RAB3B (RAB3B, member RAS oncogene family) in Chlorocebus sabaeus [A0A0D9S7A7]

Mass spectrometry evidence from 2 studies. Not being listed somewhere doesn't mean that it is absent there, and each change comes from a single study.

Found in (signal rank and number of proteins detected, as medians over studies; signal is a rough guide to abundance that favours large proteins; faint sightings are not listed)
* Vero E6 cells [#2500 of 4000 (1 study)]
* Vero E6 cells (Chlorocebus sabaeus with Severe acute respiratory syndrome coronavirus 2) [#2800 of 4300 (1 study)]
* COS-7 cells [#5200 of 7900 (1 study)]